Peptidyl-prolyl cis-trans isomerase G (Ppig) in Rattus norvegicus

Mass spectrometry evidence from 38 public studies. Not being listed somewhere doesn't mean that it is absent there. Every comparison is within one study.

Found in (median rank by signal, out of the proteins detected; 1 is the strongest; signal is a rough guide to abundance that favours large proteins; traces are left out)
R28 cells: no. 480 of 4200 (1 study)
spleen: no. 1200 of 2600 (1 study)
testis: no. 1500 of 2900 (3 studies, 1300 to 2400)
heart primordium: no. 2400 of 7200 (1 study)
neurointermediate lobe of pituitary: no. 2500 of 7000 (1 study)
primitive heart tube: no. 2500 of 7100 (1 study)
INS-1 cells: no. 2100 of 5000 (1 study)
INS-1 832/13 cells: no. 1700 of 3200 (1 study)
astrocytes: no. 1800 of 3700 (1 study)
atrial cardiomyocytes: no. 2000 of 4400 (1 study)
NR8383 cells: no. 2400 of 6000 (1 study)
INS-1E cells: no. 3200 of 10000 (1 study)
cortical neurons: no. 2200 of 4700 (1 study)
spinal cord: no. 2800 of 6200 (3 studies, 2100 to 3100)
lung: no. 3200 of 7600 (2 studies, 3000 to 3400)
PC12 cells: no. 2300 of 3600 (1 study)
bone marrow mesenchymal stromal cells: no. 3300 of 7300 (1 study)
liver: no. 2800 of 4900 (2 studies, 1800 to 3800)
hippocampus: no. 3800 of 8500 (2 studies, 3700 to 3800)
thymus: no. 2600 of 3800 (1 study)
lateral septum: no. 2600 of 3800 (1 study)
cardiomyocytes: no. 2600 of 4000 (3 studies, 990 to 3700)
heart: no. 3400 of 6500 (2 studies, 3000 to 3700)
cultured neuronal cells: no. 3300 of 6300 (1 study)
kidney: no. 3700 of 7300 (3 studies, 1900 to 5000)
submandibular gland: no. 3200 of 4700 (1 study)
medial prefrontal cortex: no. 3100 of 4500 (1 study)
glomerulus: no. 3700 of 6200 (1 study)
nucleus accumbens: no. 3800 of 5900 (2 studies, 2800 to 4700)

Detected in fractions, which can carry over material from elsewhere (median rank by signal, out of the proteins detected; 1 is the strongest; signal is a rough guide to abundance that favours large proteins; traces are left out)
INS-1E cells, nucleus: no. 700 of 9300 (1 study)

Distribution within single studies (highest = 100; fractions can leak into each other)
testis 100, lung 63, kidney 34
fractions of INS-1E cells: nucleus 100, whole 9, membranes 3, cytoplasm 1

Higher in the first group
membrane-enriched fraction of rat L6 myoblast cell line differentiated into myotubes; 3 days of differentiation vs undifferentiated myoblasts: 1.3-fold (n=3)
membrane-enriched fraction of rat L6 myoblast cell line differentiated into myotubes; 7-day myotubes vs undifferentiated myoblasts: 1.5-fold (n=3)

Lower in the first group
spinal cord of adult Sprague-Dawley rats; cryoapplication spinal cord injury site vs intact (15 h): 1.5-fold (n=2)

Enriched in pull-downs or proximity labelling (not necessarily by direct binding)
streptavidin pull-downs of biotinylated proteins from neonatal rat ventricular cardiomyocytes expressing BioID2; Cypher-BioID2 pull-down vs BioID2 alone: 2.1-fold (n=3)

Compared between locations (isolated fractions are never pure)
Rattus norvegicus INS-1E cells; cytoplasm vs total lysate: 12-fold lower (n=3)
Rattus norvegicus INS-1E cells; membrane fraction vs total lysate: 3.8-fold lower (n=3)
Rattus norvegicus INS-1E cells; nucleus vs total lysate: 11-fold higher (n=3)
Rattus norvegicus; testis vs liver, both fresh frozen: 3.5-fold higher (n=4)
Rattus norvegicus; testis vs kidney: 3.1-fold higher (n=4)

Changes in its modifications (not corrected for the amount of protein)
S254 and/or S255 and/or S257 phosphorylation (O55035): differentiated rat L6 myotubes; hyperosmotic stress vs untreated: 3.9-fold lower (n=3)
T356 phosphorylation (O55035): rat cardiac cells in an in vitro model of myocardial hypertrophy and fibrosis; myocardial hypertrophy and fibrosis model vs control: 1.5-fold higher (n=3)